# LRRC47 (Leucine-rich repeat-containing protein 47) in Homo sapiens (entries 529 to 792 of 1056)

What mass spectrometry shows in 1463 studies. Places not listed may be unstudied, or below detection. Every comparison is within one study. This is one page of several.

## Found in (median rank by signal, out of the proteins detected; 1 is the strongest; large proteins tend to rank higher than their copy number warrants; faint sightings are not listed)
• chronic lymphocytic leukemia cells: no. 990 of 3800 (3 studies, 560 to 1100)
• adipocytes: no. 980 of 3700 (2 studies, 520 to 1400)
• trophectoderm stem cells: no. 880 of 3000 (1 study)
• ECRF24 cells: no. 920 of 3300 (1 study)
• HCT-15 cells: no. 1200 of 5900 (2 studies, 890 to 1600)
• HFF-1 cells: no. 1100 of 4700 (4 studies, 830 to 1400)
• fibroblasts: no. 1200 of 5700 (6 studies, 730 to 2200)
• dermal microvascular endothelial cells: no. 1300 of 6700 (2 studies, 680 to 1900)
• glioblastoma stem cells: no. 940 of 3400 (1 study)
• HSB-2 cells: no. 930 of 3300 (1 study)
• intestinal epithelial cell monolayers: no. 1200 of 5500 (1 study)
• HFFF-TERT fibroblasts (Homo sapiens with Vaccinia virus): no. 1300 of 6900 (2 studies, 1200 to 1400)
• HFFF-TERT fibroblasts: no. 1300 of 6900 (2 studies, 1200 to 1500)
• OKF6/TERT1 cells: no. 1000 of 4100 (1 study)
• C-28/I2 cells: no. 1000 of 3800 (1 study)
• acute myeloid leukemia cells: no. 1100 of 4300 (1 study)
• neuroblastoma cells: no. 1000 of 3800 (1 study)
• microglia: no. 1400 of 7200 (1 study)
• Burkitt lymphoma tumor: no. 1100 of 4900 (1 study)
• MRC-5 cells: no. 960 of 3500 (3 studies, 860 to 1400)
• astrocytes: no. 1000 of 4000 (3 studies, 680 to 1600)
• regulatory T cells: no. 910 of 3100 (1 study)
• IGROV1 cells: no. 1200 of 5200 (1 study)
• lung tumor: no. 1100 of 4700 (5 studies, 800 to 1200)
• MDA-MB-231 cells: no. 1100 of 4300 (38 studies, middle half 950 to 1400)
• Calu-3 cells: no. 1400 of 7400 (2 studies, 1400 to 1500)
• AsPC-1 cells: no. 1000 of 4000 (3 studies, 960 to 1500)
• bronchial epithelial cells: no. 1000 of 3700 (3 studies, 940 to 1100)
• gastric tumor tissue immune cells: no. 670 of 1600 (1 study)
• metastatic pancreatic ductal adenocarcinoma tumor: no. 1400 of 7000 (1 study)
• umbilical vein endothelial cells: no. 1100 of 4100 (6 studies, 640 to 1800)
• thymus: no. 920 of 3100 (1 study)
• circulating osteoprogenitor cells: no. 890 of 2900 (1 study)
• oral squamous cell carcinoma tissue: no. 680 of 1700 (1 study)
• A549-ACE2 cells: no. 1300 of 5700 (3 studies, 860 to 2400)
• iPSC-derived macrophages: no. 1100 of 4500 (4 studies, 930 to 1300)
• JSQ-3 cells: no. 950 of 3300 (1 study)
• A1847 cells: no. 1100 of 4400 (1 study)
• skin: no. 980 of 3400 (11 studies, middle half 930 to 1200)
• MKN cells: no. 790 of 2200 (1 study)
• cultured breast cell line: no. 1400 of 6900 (1 study)
• OMM2.5 cells: no. 980 of 3400 (1 study)
• monocyte-derived mature dendritic cells (Homo sapiens with Human alphaherpesvirus 1): no. 1100 of 3900 (1 study)
• HGEK-16 gingival keratinocytes (Homo sapiens with Aggregatibacter aphrophilus with Aggregatibacter actinomycetemcomitans): no. 970 of 3300 (1 study)
• HaCaT cells: no. 960 of 3200 (8 studies, middle half 730 to 1100)
• colon submucosa/wall: no. 930 of 3000 (1 study)
• LM2 cells: no. 1500 of 7400 (1 study)
• KBM-7 cells: no. 1500 of 7500 (1 study)
• myospheres: no. 840 of 2500 (1 study)
• activated CD4+ T cells: no. 1000 of 3400 (1 study)
• liver spheroids: no. 1300 of 5900 (1 study)
• OCI-AML3 cells: no. 1100 of 4300 (3 studies, 860 to 1200)
• SU.86.86 cells: no. 1500 of 7900 (1 study)
• primary hepatocytes: no. 1300 of 5400 (2 studies, 1100 to 1400)
• neuroepithelial stem cells: no. 970 of 3200 (1 study)
• pancreatic tumor epithelium: no. 960 of 3200 (1 study)
• 143B cells: no. 1100 of 4500 (1 study)
• HGEK-16 gingival keratinocytes: no. 950 of 3100 (1 study)
• 451Lu cells: no. 1100 of 4000 (1 study)
• gastric tumor stroma: no. 680 of 1500 (1 study)
• hepatocytes: no. 1000 of 3500 (7 studies, 820 to 1700)
• nasal epithelium ALI culture: no. 1100 of 4300 (1 study)
• A549-ACE2 cells (Homo sapiens with Severe acute respiratory syndrome-related coronavirus): no. 1300 of 5700 (1 study)
• glomerulus: no. 750 of 1800 (4 studies, 650 to 1200)
• NUGC cells: no. 820 of 2200 (1 study)
• SUP-T1 cells: no. 900 of 2700 (2 studies, 710 to 1100)
• OE19 cells: no. 990 of 3200 (1 study)
• MelJuSo cells: no. 1200 of 5000 (2 studies, 900 to 1600)
• CD8+ T cells: no. 900 of 2600 (3 studies, 760 to 1200)
• nasal mucosa: no. 1100 of 4000 (1 study)
• QH cells: no. 1000 of 3500 (1 study)
• H1688 cells: no. 820 of 2200 (1 study)
• subcutaneous adipose tissue: no. 1100 of 3900 (3 studies, 830 to 1100)
• pancreatic tumor: no. 1300 of 5100 (4 studies, 1200 to 1400)
• lung microvascular endothelial cells: no. 1200 of 4600 (1 study)
• tonsil: no. 1200 of 5000 (1 study)
• MOLT-16 cells: no. 1000 of 3400 (1 study)
• NCI-H1650 cells: no. 1000 of 3300 (1 study)
• bone marrow leukemic blasts: no. 830 of 2200 (1 study)
• Huh7 xenograft tumor (Homo sapiens with Mus musculus): no. 1200 of 4400 (1 study)
• ACHN cells: no. 1000 of 3400 (1 study)
• DKFZ-BT40 cells: no. 1300 of 5600 (1 study)
• liver: no. 1200 of 4700 (21 studies, middle half 950 to 1500)
• colon mucosa: no. 1100 of 3700 (4 studies, 890 to 1200)
• THP-1 macrophages: no. 1200 of 4800 (8 studies, middle half 1200 to 1400)
• bone marrow plasma cells: no. 1300 of 4900 (2 studies, 1200 to 1300)
• adrenal medulla: no. 880 of 2400 (1 study)
• nasal epithelium ALI culture (Homo sapiens with Severe acute respiratory syndrome coronavirus 2): no. 1200 of 4300 (1 study)
• mammary gland: no. 550 of 950 (1 study)
• A549 cells (Homo sapiens with Human adenovirus C serotype 5): no. 1400 of 5600 (1 study)
• NCI-H2030 cells: no. 1400 of 5600 (2 studies, 1300 to 1400)
• HBEC3-KT cells: no. 1200 of 4600 (1 study)
• fibroblasts (Homo sapiens with Human betaherpesvirus 5): no. 1500 of 6900 (1 study)
• prostate cancer organoids: no. 1500 of 7100 (1 study)
• A-498 cells: no. 1300 of 5300 (2 studies, 1300 to 1400)
• A549-ACE2 cells (Homo sapiens with Severe acute respiratory syndrome coronavirus 2): no. 1400 of 5700 (3 studies, 820 to 2300)
• olfactory neuroepithelial cells: no. 990 of 2900 (1 study)
• gingival crevicular fluid (Homo sapiens with microbial community): no. 900 of 2500 (1 study)
• podocytes: no. 940 of 2700 (2 studies, 900 to 990)
• HPDE cells: no. 920 of 2500 (1 study)
• honeycomb cyst airway: no. 1100 of 3500 (1 study)
• imBMEP-A cells: no. 1100 of 3500 (1 study)
• KGN cells: no. 1200 of 4100 (3 studies, 960 to 1400)
• BE(2)-C cells: no. 1400 of 5400 (2 studies, 1200 to 1600)
• platelets: no. 1100 of 3300 (6 studies, 230 to 1300)
• LPS141 cells: no. 1500 of 6600 (1 study)
• RPTEC/TERT1 cells: no. 1100 of 3300 (2 studies, 980 to 1200)
• oral squamous cell carcinoma: no. 1300 of 4600 (1 study)
• iPSC-derived endothelial cells: no. 1500 of 6700 (1 study)
• pancreatic ductal adenocarcinoma cells: no. 710 of 1400 (1 study)
• interventricular septum: no. 1400 of 5400 (1 study)
• H1792 cells: no. 1000 of 2900 (1 study)
• peripheral blood AML blasts: no. 1400 of 5500 (1 study)
• trophoblast stem cells: no. 1400 of 5200 (2 studies, 1300 to 1400)
• WM-266-4 cells: no. 930 of 2500 (1 study)
• adipose tissue mast cells: no. 1000 of 3000 (1 study)
• ovarian clear cell carcinoma cells: no. 1500 of 6100 (1 study)
• triple-negative breast cancer cells: no. 900 of 2300 (1 study)
• U-87 MG cells: no. 1400 of 5200 (4 studies, 1200 to 1800)
• OCI cells: no. 1000 of 2900 (1 study)
• OVCAR-8 cells: no. 1500 of 6000 (3 studies, 1300 to 2400)
• SNU-387 cells: no. 1500 of 6300 (2 studies, 580 to 2400)
• blood: no. 1100 of 3400 (1 study)
• mature monocyte-derived dendritic cells (Homo sapiens with human herpesvirus 2): no. 1200 of 3800 (1 study)
• right atrial appendage: no. 1200 of 3900 (1 study)
• monocyte-derived mature dendritic cells: no. 1200 of 3900 (1 study)
• coronary artery smooth muscle cells: no. 1100 of 3600 (2 studies, 1000 to 1200)
• monocytes: no. 1000 of 2900 (4 studies, 870 to 1100)
• HMC3 cells: no. 1700 of 8100 (2 studies, 690 to 2800)
• SNU-475 cells: no. 610 of 1000 (1 study)
• monocyte-derived mature dendritic cells (Homo sapiens with Human alphaherpesvirus 2): no. 1200 of 3900 (1 study)
• PSN1 cells: no. 1800 of 8900 (1 study)
• HGEK-16 gingival keratinocytes (Homo sapiens with Aggregatibacter actinomycetemcomitans): no. 1100 of 3300 (1 study)
• HPAC cells: no. 940 of 2400 (3 studies, 830 to 1100)
• T47D cells: no. 1300 of 4300 (8 studies, middle half 1200 to 1400)
• HEL cells: no. 1400 of 5500 (1 study)
• pancreatic β-like cell spheroids: no. 940 of 2400 (1 study)
• left ventricle myocardium: no. 1000 of 2700 (2 studies)
• hematopoietic stem cells: no. 1100 of 3500 (1 study)
• intestinal organoid monolayers (Homo sapiens with microbial community): no. 1500 of 6300 (1 study)
• cardiac fibroblasts: no. 1100 of 3200 (2 studies)
• HPNE cells: no. 1400 of 4900 (1 study)
• brown adipocytes: no. 1100 of 3100 (1 study)
• K029A cells: no. 1600 of 6600 (1 study)
• Huh-7 Lunet cells: no. 1000 of 2700 (1 study)
• mature monocyte-derived dendritic cells (Homo sapiens with human herpesvirus 1): no. 1200 of 3800 (1 study)
• hepatic progenitor cells: no. 1200 of 3400 (1 study)
• differentiated SH-SY5Y cells: no. 720 of 1300 (1 study)
• SUIT-2 cells: no. 950 of 2300 (2 studies, 900 to 1000)
• SK-N-BE(2)-C cells: no. 1400 of 4700 (1 study)
• blood platelets: no. 1000 of 2600 (4 studies, 900 to 1100)
• small airway: no. 1000 of 2600 (1 study)
• KMS-34 cells: no. 1400 of 4700 (1 study)
• THP-1 macrophages (Homo sapiens with Vaccinia virus): no. 1700 of 7200 (1 study)
• kidney: no. 1100 of 3100 (8 studies, middle half 950 to 1200)
• olfactory bulb: no. 1100 of 3000 (2 studies, 680 to 1500)
• HFE cells: no. 820 of 1700 (1 study)
• AML cells: no. 1500 of 5800 (4 studies, 390 to 2400)
• HMEC-1 cells: no. 1200 of 3300 (1 study)
• SCC-25 cells: no. 1200 of 3300 (1 study)
• B cells: no. 1100 of 2900 (3 studies, 900 to 1300)
• peripheral blood leukocytes: no. 1300 of 4100 (1 study)
• WPMY-1 cells: no. 1100 of 3100 (1 study)
• LS1034 cells: no. 1800 of 7900 (1 study)
• esophageal epithelium: no. 1000 of 2500 (1 study)
• OCI-AML2 cells: no. 1500 of 5200 (2 studies, 1100 to 1800)
• AMO-1 cells: no. 1300 of 3900 (2 studies, 650 to 1900)
• skin mast cells: no. 1100 of 2900 (1 study)
• HCC1937 cells: no. 1300 of 4100 (1 study)
• hCMEC/D3 cells: no. 1500 of 5500 (2 studies, 1100 to 1900)
• mitral valve: no. 1100 of 3000 (1 study)
• mature monocyte-derived dendritic cells: no. 1300 of 3800 (1 study)
• prefrontal cortex: no. 840 of 1600 (3 studies, 740 to 1100)
• skull bone marrow: no. 1400 of 4300 (1 study)
• embryo: no. 720 of 1200 (1 study)
• bone marrow: no. 1300 of 3800 (2 studies, 1100 to 1500)
• TIG-3 cells: no. 1700 of 6700 (1 study)
• jejunal enterocytes: no. 1700 of 6200 (1 study)
• MDA-MB-436 cells: no. 850 of 1600 (1 study)
• macrophages: no. 1300 of 3600 (2 studies, 1000 to 1500)
• PL45 cells: no. 1100 of 2500 (1 study)
• T cells: no. 1300 of 4000 (7 studies, 790 to 1800)
• maternal-fetal contact region: no. 740 of 1200 (1 study)
• tear fluid: no. 1100 of 2700 (6 studies, 910 to 1300)
• OV231 cells: no. 1800 of 7200 (1 study)
• liver metastasis: no. 1800 of 7000 (1 study)
• astrocytes (Homo sapiens with Severe acute respiratory syndrome coronavirus 2): no. 1600 of 5600 (1 study)
• CFPAC-1 cells: no. 1000 of 2200 (2 studies, 970 to 1000)
• monocytes (Homo sapiens with Zika virus): no. 1100 of 2800 (1 study)
• WI-38 cells: no. 1100 of 2500 (1 study)
• duodenum: no. 780 of 1300 (2 studies, 680 to 880)
• pancreatic tumor stroma: no. 940 of 1900 (1 study)
• parietal cortex: no. 1300 of 3700 (1 study)
• lymphoblastoid cells: no. 1300 of 3600 (2 studies, 1100 to 1500)
• ML-2 cells: no. 1600 of 5800 (1 study)
• air-liquid interface bronchial epithelial cultures (Homo sapiens with Rhinovirus C): no. 940 of 1900 (1 study)
• 3D bone model: no. 1300 of 3300 (1 study)
• 786-O cells: no. 940 of 1900 (2 studies, 780 to 1100)
• umbilical cord blood: no. 1000 of 2200 (1 study)
• urinary bladder: no. 1200 of 3100 (2 studies, 880 to 1500)
• RCC4 cells: no. 1700 of 6300 (1 study)
• muscle-tendon tissue: no. 1200 of 3000 (1 study)
• vertebra: no. 1700 of 5700 (1 study)
• DKFZ-BT66 cells: no. 1700 of 5700 (1 study)
• Capan-2 cells: no. 1100 of 2400 (3 studies, 860 to 1100)
• A431/CCKBR cells: no. 1300 of 3500 (1 study)
• myocardium: no. 1200 of 2800 (1 study)
• lung: no. 1300 of 3400 (9 studies, middle half 1100 to 1500)
• right ventricle myocardium: no. 1100 of 2600 (1 study)
• vertebra bone marrow: no. 1600 of 5400 (1 study)
• RMG-1 cells: no. 1100 of 2500 (1 study)
• tubulointerstitium: no. 810 of 1300 (1 study)
• alveolar type 2 epithelial cells: no. 1100 of 2600 (1 study)
• occipital cortex: no. 1400 of 3800 (1 study)
• H1944 cells: no. 1200 of 2700 (1 study)
• adipose-derived stem cells: no. 1300 of 3100 (1 study)
• pelvis bone marrow: no. 1700 of 5500 (1 study)
• monocyte-derived macrophages: no. 1600 of 5000 (8 studies, middle half 1200 to 1800)
• meningioma: no. 910 of 1600 (2 studies, 450 to 1400)
• HPAF-II cells: no. 1200 of 2700 (3 studies, 850 to 1300)
• astrocytes (Homo sapiens with Human immunodeficiency virus 1 with Severe acute respiratory syndrome coronavirus 2): no. 1700 of 5600 (1 study)
• HFE145 cells: no. 1100 of 2400 (1 study)
• pancreatic ductal adenocarcinoma xenograft (Homo sapiens with Mus musculus): no. 1200 of 2800 (1 study)
• UMRC-2 cells: no. 1100 of 2400 (1 study)
• metastatic tumor: no. 1100 of 2100 (1 study)
• JHOC-5 cells: no. 1900 of 6900 (2 studies, 1400 to 2500)
• brainstem: no. 1500 of 4000 (1 study)
• MDA-MB-231-LM2 cells: no. 1800 of 5600 (1 study)
• mature scar: no. 880 of 1400 (1 study)
• U2OS cells: no. 1700 of 5400 (17 studies, middle half 1400 to 2100)
• hepatocyte spheroids: no. 1300 of 3200 (3 studies, 1300 to 1500)
• SUIT-2.028 cells: no. 990 of 1700 (1 study)
• Huh7 cells (Homo sapiens with Zika virus): no. 1000 of 1800 (1 study)
• carotid atherosclerotic plaque: no. 1600 of 4400 (1 study)
• BT40 cells: no. 1600 of 4600 (1 study)
• Caki-2 cells: no. 1400 of 3300 (1 study)
• visceral adipose tissue: no. 1200 of 2400 (2 studies, 1100 to 1200)
• CD8+ T cell clones: no. 1300 of 2800 (1 study)
• placental villi (Homo sapiens with Zika virus): no. 1400 of 3200 (1 study)
• WM239A cells: no. 2100 of 7200 (1 study)
• ascending colon: no. 1200 of 2300 (1 study)
• thoracic aorta: no. 2000 of 6800 (1 study)
• lung alveoli: no. 1000 of 1700 (1 study)
• placental villi: no. 1400 of 3200 (1 study)
• mammary xenograft tumor (Homo sapiens with Mus musculus): no. 2200 of 8100 (1 study)
• RT-112 cells: no. 1300 of 2600 (2 studies, 1200 to 1300)
• BT12 cells: no. 1200 of 2400 (1 study)
• pancreatic stellate cells: no. 1300 of 2800 (2 studies, 750 to 1900)
• gingiva: no. 960 of 1400 (1 study)
• MUTZ-3 cells: no. 1600 of 4200 (1 study)
• BeWo b30 cells: no. 1600 of 4000 (1 study)
• skin-derived mast cells: no. 1600 of 4100 (1 study)
• stratum corneum: no. 1500 of 3500 (1 study)
• SeAx cells: no. 1500 of 3500 (1 study)
• SK-HEP-1 cells: no. 1600 of 3600 (1 study)
• LN-18 cells: no. 1200 of 2300 (1 study)
• MKN45 cells: no. 1300 of 2400 (1 study)
• hTERT-BJ-5ta fibroblasts: no. 1300 of 2300 (1 study)
• blood neutrophils: no. 1600 of 4000 (7 studies, 1500 to 2100)
• patient-derived glioblastoma cells: no. 1700 of 4100 (1 study)
• amygdala: no. 1100 of 1700 (1 study)
• epithelial cells: no. 1400 of 2900 (1 study)
• RH36 cells: no. 1700 of 4300 (1 study)
• myotubes: no. 1300 of 2500 (3 studies, 680 to 1600)